## Uncharacterized HTH-type transcriptional regulator YfiR (yfiR) in Bacillus subtilis

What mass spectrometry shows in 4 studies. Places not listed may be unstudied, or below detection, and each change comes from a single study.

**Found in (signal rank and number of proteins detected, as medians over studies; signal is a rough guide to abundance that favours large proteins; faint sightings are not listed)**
- spores and germinating cells: rank 810 of 1500 (1 study)
- cultured cells: rank 980 of 1900 (2 studies, 740 to 1200)
- pellicle biofilm: rank 1500 of 2500 (1 study)